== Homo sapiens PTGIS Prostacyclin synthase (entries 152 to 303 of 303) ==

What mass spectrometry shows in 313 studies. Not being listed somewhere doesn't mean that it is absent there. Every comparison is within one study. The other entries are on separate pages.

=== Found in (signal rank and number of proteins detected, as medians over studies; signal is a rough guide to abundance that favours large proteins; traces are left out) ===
MDA-MB-468 cells — #4500 of 11000 (1 study)
pancreatic cancer cells — #3400 of 6300 (1 study)
oral squamous cell carcinoma — #2900 of 4600 (1 study)
astrocytes (Homo sapiens with Human immunodeficiency virus 1 with Severe acute respiratory syndrome coronavirus 2) — #3300 of 5600 (1 study)
AML cells — #3600 of 6600 (1 study)
BT-549 cells — #3700 of 7000 (1 study)
HUVEC — #3500 of 6400 (2 studies, 1200 to 5900)
U2OS cells — #3900 of 7700 (4 studies, 2700 to 5600)
jejunal mucosa — #3600 of 6400 (1 study)
iPSC-derived cortical neurons — #3300 of 5500 (2 studies, 3100 to 3600)
iPSC-derived neuronal cells — #4000 of 7600 (1 study)
cerebral organoids — #3300 of 5400 (3 studies, 1100 to 4200)
medulloblastoma tumor — #4200 of 8300 (1 study)
embryoid bodies — #3900 of 7200 (1 study)
endothelial colony forming cells — #4300 of 8300 (1 study)
Merkel cell carcinoma xenograft tumor (Homo sapiens with Mus musculus) — #4900 of 11000 (1 study)
fibroblasts (Homo sapiens with Human betaherpesvirus 5) — #4000 of 6900 (1 study)
pancreatic neuroendocrine neoplasm — #4100 of 7000 (1 study)
iPSC-derived neurons — #4500 of 8200 (2 studies, 3300 to 5800)
tumor — #4000 of 6200 (1 study)
metastatic pancreatic ductal adenocarcinoma tumor — #4300 of 7000 (1 study)
HFFF-TERT fibroblasts (Homo sapiens with Human betaherpesvirus 5) — #4000 of 6200 (1 study)
granulosa cells — #4000 of 5700 (1 study)
gastric cancer cell lines — #4600 of 7500 (1 study)
iPSC-derived retinal pigment epithelium — #4600 of 7600 (1 study)
colon organoids — #4700 of 7400 (1 study)
kidney tubulointerstitium — #4500 of 6800 (1 study)
osteoblasts — #4600 of 7100 (1 study)
colon goblet cells — #4600 of 6800 (1 study)
osteosarcoma cells — #4800 of 7100 (1 study)
hESC-derived organoids — #4900 of 7200 (1 study)
cardiac endothelial cells — #5300 of 8400 (1 study)
iPSC-derived dopaminergic neurons — #5600 of 8800 (1 study)
HMC3 cells — #5500 of 8200 (1 study)
blood outgrowth endothelial cells — #5600 of 8300 (1 study)
head and neck squamous cell carcinoma tumor — #6400 of 9200 (1 study)

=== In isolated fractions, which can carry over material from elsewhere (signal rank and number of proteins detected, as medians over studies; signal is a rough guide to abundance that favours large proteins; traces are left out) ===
ARPE-19 cells, late endosomes — #95 of 2400 (1 study)
engineered vascular tissue, soluble extract — #230 of 8100 (1 study)
engineered vascular tissue, ECM-enriched extract (guanidine) — #250 of 7800 (1 study)
carotid atherosclerotic plaque, extracellular vesicles — #110 of 980 (2 studies)
fibroblasts, mitochondria — #220 of 2300 (1 study)
aortic valve, extracellular vesicles — #140 of 900 (1 study)
ascites, extracellular vesicles — #220 of 1500 (1 study)
lung, soluble fraction — #310 of 2300 (1 study)
virions (Human betaherpesvirus 5 with Homo sapiens) — #350 of 2800 (1 study)
ARPE-19 cells, early endosomes — #350 of 2600 (1 study)
lung, extracellular vesicles — #310 of 1800 (1 study)
metastatic melanoma tissue, extracellular vesicles — #900 of 6000 (1 study)
cerebral cortex, microvessels — #900 of 6100 (1 study)
breast adipose tissue, extracellular vesicles — #600 of 2300 (1 study)
foreskin fibroblasts, cytoplasm — #1100 of 5900 (1 study)
ASC52telo cells, extracellular vesicles — #1100 of 3700 (1 study)

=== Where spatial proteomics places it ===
endoplasmic reticulum — iNeurons

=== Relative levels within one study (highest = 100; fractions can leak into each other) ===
HCC1569 cells 100, HCC1937 cells 98, HCC1187 cells 67, BT-549 cells 34, down to LCC2 cells 24
HCC1937 cells 100, HCC2157 cells 87, MDA-MB-468 cells 61, BT-549 cells 58, down to MDA-MB-453 cells 27
foreskin fibroblasts 100, embryoid bodies 37, induced pluripotent stem cells 37
MM6 cells 100, MV4-11 cells 32, OCI-AML5 cells 20, Mono-Mac-6 cells 18, down to OCI-AML3 cells 15
Kasumi-10 cells 100, TALL-104 cells 62, RCH-ACV cells 19, BE-13 cells 15, down to COG-LL-355h cells 10
COR-L24 cells 100, KYSE-270 cells 1, TT cells 1
foreskin fibroblasts 100, embryonic stem cells 2, 2102Ep cells 1
fibroblastic foci 100, mature scar 40, lung alveoli 10
induced pluripotent stem cells 100, iPSC-derived endothelial cells 10
adipocytes 100, stromal vascular fraction 94, white adipose tissue 33
SNU-182 cells 100, PH5CH hepatocytes 49, Huh7 cells 31, HuH-6 cells 27, down to PLC/PRF/5 cells 11
AsPC-1 cells 100, PANC-1 cells 2, MIA PaCa-2 cells 1
SK-OV-3 cells 100, NIH:OVCAR-3 cells 7, OVSAHO cells 2
gastric tumor stroma 100, gastric tumor tissue 30, gastric tumor tissue immune cells 26

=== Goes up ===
14 days of differentiation (PBS) vs undifferentiated, in human neural stem cells differentiated in culture for 14 days vs human neural stem cells in culture: 1.9-fold (n=3)
chronic heat stress 39 °C for 4 days vs 37 °C, Hsp90β knockout, in human HEK293T cells: 3.5-fold (n=3)
induced hepatocytes vs iPSCs, both control, in induced hepatocytes differentiated from human iPSCs in culture vs human induced pluripotent stem cells: 1.9-fold (n=5)
day 60 vs day 5 of maturation, wild type, in human iPSC-derived cardiomyocytes: 2.2-fold (n=3)
day 60 vs day 5 of maturation, cTnC D65A mutant, in human iPSC-derived cardiomyocytes: 21-fold (n=3)
day 34 vs day 22 of differentiation, in kidney organoids differentiated from human induced pluripotent stem cells: 2.5-fold (n=3)
hepatocellular carcinoma tumor vs adjacent non-tumor tissue, in liver tissue from patients with hepatocellular carcinoma: 1.6-fold (n=124)
severe alcohol-related hepatitis vs healthy liver, in RIPA-soluble protein fraction of human liver tissue: 2-fold (n=11)
pancreatic ductal adenocarcinoma vs normal, in formalin-fixed paraffin-embedded pancreas tissue from people: 5.4-fold (n=9)
palbociclib 6 days vs 2 days, in human RPE1 cells arrested in G1 with palbociclib: 1.7-fold (n=3)
10 µM TBBPA vs DMSO (8 days), in in vitro differentiated human SGBS adipocytes: 2.1-fold (n=4)
10 µM TCBPA vs DMSO (8 days), in in vitro differentiated human SGBS adipocytes: 1.9-fold (n=4)
differentiation for 10 days vs undifferentiated, wild type, in human SH-SY5Y neuroblastoma cells: 3.9-fold (n=3)
2 days after wounding vs 1 day after wounding, in full-thickness skin biopsies from leg wounds of healthy older adults: 1.4-fold (n=14)
7 days after wounding vs 1 day after wounding, in full-thickness skin biopsies from leg wounds of healthy older adults: 1.6-fold (n=14)

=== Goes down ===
adrenocortical tumour vs normal adrenal tissue, in adrenal gland tissue from children: 6.6-fold (n=32)
quiescent (G0) vs cycling (G1), in human acute myeloid leukemia cells sorted by cell-cycle state: 1.6-fold (n=3)
severe calcific aortic stenosis vs non-stenotic controls, in aortic valve tissue from human patients: 1.8-fold (n=9)
adipogenic differentiation (14 days) vs undifferentiated, in human bone marrow-derived mesenchymal stromal cells expanded in culture: 2.3-fold (n=5)
triple-negative breast tumor vs matched adjacent non-tumor tissue, in surgically resected breast tissue from patients with triple-negative breast cancer: 2.2-fold (n=9)
hESC-macrophage engraftment vs no macrophages, day 3, in engineered cardiac microtissues from human embryonic stem cell-derived cardiomyocytes and fibroblasts: 1.7-fold (n=7)
hESC-macrophage engraftment vs no macrophages, day 14, in engineered cardiac microtissues from human embryonic stem cell-derived cardiomyocytes and fibroblasts: 2.1-fold (n=9)
day 43 vs day 0 of differentiation, in human cerebral organoids derived from stem cells: 1.5-fold (n=4)
colon tumour vs non-tumour mucosa, in extracellular vesicles isolated from the interstitium of human colon tissue: 4.8-fold (n=10)
rosiglitazone vs solvent control, in adipocytes differentiated in culture from stromal vascular fraction cells of human subcutaneous adipose tissue: 4.9-fold (n=7)
chronic heat stress 39 °C for 4 days vs 37 °C, Hsp90α knockout, in human HEK293T cells: 2.1-fold (n=3)
HCMV infection (72 h) vs mock, in wild-type cells, in human HFF-1 foreskin fibroblasts: 3.4-fold (n=4)
HCMV infection (72 h) vs mock, in ZAP knockout cells, in human HFF-1 foreskin fibroblasts: 3-fold (n=4)
Ngn2-induced neurons (18 days) vs hiPSCs, in human hiPSC-derived Ngn2-induced neurons vs human hiPSCs: 7.6-fold (n=2)
day 2 vs day 0 of neuronal differentiation, in H9 human embryonic stem cells differentiating into induced neurons by NGN2 induction: 2.3-fold (n=2)
day 4 vs day 0 of neuronal differentiation, in H9 human embryonic stem cells differentiating into induced neurons by NGN2 induction: 5.5-fold (n=2)
day 6 vs day 0 of neuronal differentiation, in H9 human embryonic stem cells differentiating into induced neurons by NGN2 induction: 9.2-fold (n=2)
day 8 vs day 0 of neuronal differentiation, in H9 human embryonic stem cells differentiating into induced neurons by NGN2 induction: 13-fold (n=2); this study has 2 more such comparisons
day 7 of neuronal induction vs undifferentiated iPSCs, in human iPSC-derived cells carrying doxycycline-inducible NGN2, cultured feeder-free: 11-fold (n=3)
day 14 of neuronal induction vs undifferentiated iPSCs, in human iPSC-derived cells carrying doxycycline-inducible NGN2, cultured feeder-free: 6.6-fold (n=3)
iPSC 201B7 vs parental dermal fibroblasts, in human induced pluripotent stem cells 201B7 vs human dermal fibroblasts HDF1388 in culture: 7.5-fold (n=3)
aneurysm tissue without thrombus vs control aorta, in infrarenal abdominal aorta tissue from human adults: 3-fold (n=5)
iPSC-derived endothelial cells (day 21) vs undifferentiated iPSCs, in human iPSC-derived endothelial cells vs human induced pluripotent stem cells: 9.9-fold (n=3)
passage 0 vs day 17 of differentiation, in human induced pluripotent stem cells differentiated into keratinocytes in culture: 15-fold (n=5)
day 3 of neuronal differentiation vs undifferentiated iPSCs, in human KOLF2.1J iPSCs differentiated into neurons in culture: 2.4-fold (n=5)
day 7 of neuronal differentiation vs undifferentiated iPSCs, in human KOLF2.1J iPSCs differentiated into neurons in culture: 13-fold (n=5)
day 10 of neuronal differentiation vs undifferentiated iPSCs, in human KOLF2.1J iPSCs differentiated into neurons in culture: 13-fold (n=5)
day 14 of neuronal differentiation vs undifferentiated iPSCs, in human KOLF2.1J iPSCs differentiated into neurons in culture: 15-fold (n=5); this study has 2 more such comparisons
day 9 of differentiation vs day 0 iPSCs, in human Ff-I01 iPSCs differentiated into hepatocyte-like cells in 2D culture: 2.5-fold (n=3)
erdafitinib-resistant vs parental, in human JMSU1 bladder cancer cells: 3-fold (n=3)
TGF-β for 48 h (samples labelled tgfb_1ug) vs untreated, in primary human kidney proximal tubular epithelial cells (hTECs) expanded in culture: 1.5-fold (n=3)
TGF-β for 48 h (samples labelled tgfb_2ug) vs untreated, in primary human kidney proximal tubular epithelial cells (hTECs) expanded in culture: 1.5-fold (n=3)
hepatocellular carcinoma vs intrahepatic cholangiocarcinoma on normal liver, in fresh-frozen tumour tissue from patients with liver or bile duct cancers: 2.1-fold (n=6)
CL1-5 cell line vs CL1-0 cell line, in membrane proteins from human lung adenocarcinoma cell lines: quantified only in CL1-0 (n=3)
IGF1 supplementation vs none, day 7 of differentiation, in primary human myotubes differentiated in culture from skeletal muscle myoblasts in serum-free medium: 1.6-fold (n=4)
IGF1 supplementation vs none, day 9 of differentiation, in primary human myotubes differentiated in culture from skeletal muscle myoblasts in serum-free medium: 1.7-fold (n=4)
IGF1 supplementation vs none, day 10 of differentiation, in primary human myotubes differentiated in culture from skeletal muscle myoblasts in serum-free medium: 1.7-fold (n=4)
day 10 vs day 1 of differentiation, with IGF1, in primary human myotubes differentiated in culture from skeletal muscle myoblasts in serum-free medium: 2.1-fold (n=4)
day 59 duct-like organoids vs day 13 pancreatic progenitors, in pancreatic cells differentiated in vitro from human embryonic stem cell line HUES8: 5.4-fold (n=3)
palbociclib alone (enlarged) vs palbociclib plus Torin1 for 6 days, in human RPE1 cells arrested in G1 with palbociclib: 1.8-fold (n=3)
enlarged cells vs contact-inhibited cells, both in palbociclib for 6 days, in human RPE1 cells arrested in G1 with palbociclib: 5.3-fold (n=3)
CPSF6 knockdown vs non-silencing control, both at 37 °C, in human U-2 OS osteosarcoma cells: 3.3-fold (n=4)
CPSF6 knockdown vs non-silencing control, both at 32 °C, in human U-2 OS osteosarcoma cells: 1.9-fold (n=4)
CPSF6 knockdown vs non-silencing control, both at 39 °C, in human U-2 OS osteosarcoma cells: 1.6-fold (n=4)
32 °C vs 37 °C in non-silencing control cells, in human U-2 OS osteosarcoma cells: 1.8-fold (n=4)
1 mM glyoxal (48 h) vs untreated, in primary human umbilical vein endothelial cells (HUVEC) cultured in vitro: 2.2-fold (n=4)
reconditioning with whole blood vs decellularized, in tissue-engineered human veins: 1.3-fold (n=15)

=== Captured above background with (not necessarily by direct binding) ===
extracellular vesicles vs conditioned medium, in extracellular vesicles from primary human adipose-derived stem/stromal cells cultured in serum-free medium vs conditioned medium of primary human adipose-derived stem/stromal cells cultured in serum-free medium: quantified only in ASC vesicles (n=3)

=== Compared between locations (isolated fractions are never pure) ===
embryonal carcinoma cells vs foreskin fibroblasts, in Homo sapiens: 68-fold lower (n=3)
adipocyte-fraction EVs vs stromal vascular fraction EVs, in Homo sapiens extracellular vesicles: 1.7-fold lower (n=11)
embryonic stem cells vs foreskin fibroblasts, in Homo sapiens: 56-fold lower (n=3)
fibroblasts vs embryonic stem cells, in Homo sapiens: 4.6-fold higher (n=3)
fibroblastic focus vs adjacent alveoli, in Homo sapiens: 9.5-fold higher (n=6)
fibroblastic foci vs IPF alveoli, in laser-capture microdissected formalin-fixed lung tissue from humans: 6.2-fold higher (n=12)
fibroblasts vs iPSCs, in Homo sapiens: 2.7-fold higher (n=3)
foreskin fibroblasts vs H9 embryonic stem cells, in Homo sapiens: 1.3-fold higher (n=3)
nuclear vs cytoplasmic fraction, mock-infected, in Homo sapiens foreskin fibroblasts: 4.8-fold lower (n=3)
tumor cell regions vs cancer-associated fibroblast regions, in Homo sapiens: 3.5-fold lower (n=3)
hepatic stellate cells vs hepatocytes, in Homo sapiens: quantified only in Stellate cells (n=3)
HepG2 cells vs PH5CH hepatocytes, in Homo sapiens: 2.4-fold lower (n=3)
HLE cells vs PH5CH hepatocytes, in Homo sapiens: 2.8-fold lower (n=3)
blood vessels vs alveoli, in laser-microdissected formalin-fixed paraffin-embedded lung sections from people with idiopathic pulmonary fibrosis: 23-fold higher (n=3)
nucleus vs cytosol, in human neural stem cells: 1.7-fold higher (n=4)
islets vs exocrine tissue, non-pregnant, in Homo sapiens: 2.1-fold lower (n=6)
stroma vs tumor epithelium, in Homo sapiens: 2.9-fold higher (n=15)
fibroblast-like synoviocytes vs mesenchymal stromal cells, in Homo sapiens: 8.4-fold higher (n=5)
visceral vs subcutaneous adipose tissue, in Homo sapiens: 3.1-fold higher (n=32)
whole adipose tissue vs stromal vascular fraction, in Homo sapiens: 2.8-fold lower (n=7)

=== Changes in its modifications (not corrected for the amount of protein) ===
K405 ubiquitylation (GlyGly on lysine) (Q16647): atrial fibrillation vs sinus rhythm, in left atrial appendage tissue of patients undergoing cardiac valve surgery: 2.6-fold lower (n=3)
S221 phosphorylation (Q16647): CT45 siRNA vs control siRNA, untreated, in human 59M ovarian cancer cells: 2.3-fold lower (n=4)